Title: Hordeum vulgare A0A287Q9M9, Meth_synt_2 domain-containing protein

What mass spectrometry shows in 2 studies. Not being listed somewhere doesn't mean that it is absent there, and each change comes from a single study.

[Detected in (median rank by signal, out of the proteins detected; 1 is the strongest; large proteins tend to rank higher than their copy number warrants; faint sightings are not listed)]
* root | no. 15 of 1900 (1 study)
* shoot | no. 24 of 1800 (1 study)
* root tip | no. 120 of 3900 (1 study)

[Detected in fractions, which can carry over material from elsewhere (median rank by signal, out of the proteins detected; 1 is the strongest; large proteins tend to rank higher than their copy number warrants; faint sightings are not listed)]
* root tip, chromosome-depleted fraction | no. 120 of 4200 (1 study)
* root tip, chromosomes | no. 140 of 3400 (1 study)